**TGGT1_236890 Transmembrane protein, Toxoplasma gondii**

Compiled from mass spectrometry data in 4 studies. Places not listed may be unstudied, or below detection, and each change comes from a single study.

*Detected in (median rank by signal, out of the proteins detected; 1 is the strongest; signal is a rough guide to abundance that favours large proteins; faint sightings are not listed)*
• cultured cells — rank 1200 of 2600 (1 study)
• tachyzoites — rank 2100 of 4800 (2 studies, 1300 to 2900)

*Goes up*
• Toxoplasma gondii GT1 tachyzoites purified from infected human foreskin fibroblast cultures | iron depletion (deferoxamine) vs control | 2.6x (n=3)
• Toxoplasma gondii tachyzoites (RH dKU80 background) complemented with TgPRO, grown in human fibroblasts and isolated | 1% oxygen vs 21% oxygen, in parasites with RNA-binding-deficient TgPRO mutant | 1.3x (n=3)

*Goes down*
• Toxoplasma gondii tachyzoites (RH dKU80 background) complemented with TgPRO, grown in human fibroblasts and isolated | RNA-binding-deficient TgPRO mutant vs wild-type TgPRO, both at ambient 21% oxygen | 1.9x (n=3)